Dpy19l3 – Protein C-mannosyl-transferase DPY19L3 in Mus musculus [Q71B07]

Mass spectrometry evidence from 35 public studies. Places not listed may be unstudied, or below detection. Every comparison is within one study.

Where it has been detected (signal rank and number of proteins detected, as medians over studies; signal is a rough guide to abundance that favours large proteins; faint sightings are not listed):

RAW264.7 cells  no. 1800 of 2800 (1 study)
hippocampal neurons  no. 3500 of 8000 (1 study)
T-cell blasts  no. 2600 of 4100 (1 study)
Th2 cells  no. 3600 of 7100 (1 study)
primary myoblasts  no. 3600 of 6000 (1 study)
Th17 cells  no. 3600 of 6000 (1 study)
striatum  no. 4500 of 8800 (1 study)
liver  no. 4200 of 7000 (3 studies, 3400 to 6700)
cortex  no. 4200 of 6700 (1 study)
hippocampus  no. 4300 of 7000 (2 studies, 4100 to 4600)
cortical neurons  no. 4400 of 7000 (2 studies, 3300 to 5500)
brain  no. 5100 of 9400 (3 studies, 4000 to 5900)
testis  no. 5100 of 8600 (1 study)
retina  no. 4700 of 7300 (1 study)
cerebral cortex  no. 5200 of 8600 (1 study)
embryonic fibroblasts  no. 5400 of 8800 (3 studies, 3800 to 6200)
forebrain  no. 5200 of 7600 (1 study)
primary neurons  no. 5800 of 9200 (1 study)
thalamus  no. 6100 of 8800 (1 study)
kidney  no. 6800 of 11000 (1 study)

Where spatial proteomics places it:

endoplasmic reticulum  cortical neurons, primary neurons

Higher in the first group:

B cells purified from lymph nodes of adult C57BL/6 mice | anti-IgM + IL-4 (40 h) vs naive | 1.7x (n=3)
tibial bone marrow of adult male C57BL/6JCrl mice | adenine-induced chronic kidney disease vs control diet, both vehicle-treated | 1.6x (n=5)
primary CD4+ T cells from mice transduced with an empty vector | CD3/CD28 activation for 24 h vs non-stimulated, empty vector | 1.5x (n=4)
primary CD4+ T cells from mice transduced with an empty vector | CD3/CD28 activation for 48 h vs non-stimulated, empty vector | 1.6x (n=4)
mouse embryonic fibroblasts and early iPSC colonies during reprogramming with Yamanaka factors | CYLD-deficient vs wild-type, day 3 of reprogramming | 2.1x (n=3)
mouse embryonic fibroblasts and early iPSC colonies during reprogramming with Yamanaka factors | CYLD-deficient vs wild-type, day 4 of reprogramming | 1.8x (n=3)
quiescent primary lung fibroblasts from mice, grown to confluence in culture | 32 °C vs 37 °C, both in 350 mOsm/l medium | 1.6x (n=2)

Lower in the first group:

FACS-sorted blood progenitor cells from mice | GATA-2 -77 enhancer mutant vs wild type | 2.1x (n=3)
brain of C57BL/6J mice | 4 weeks vs 1 week of age | 1.9x (n=9)
liver of mice | CDAHFD vs regular chow | 1.9x (n=6)
liver of male C57BL/6 mice | CCl4 vs olive oil control | 1.5x (n=3)
liver of mice | high-fat diet vs normal chow diet | 2.5x (n=8)

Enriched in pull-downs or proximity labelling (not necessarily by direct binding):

biotinylated proteins captured from hippocampal CA1 pyramidal neurons of mice | PSD95 intrabody-TurboID vs control TurboID | 2.5x (n=4)

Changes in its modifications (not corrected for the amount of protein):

S21 phosphorylation (Q71B07): hippocampus of adult male C57BL/6N mice | pilocarpine-induced status epilepticus vs mock treatment, both 4 h after, diazepam given to both | 1.7x higher (n=4)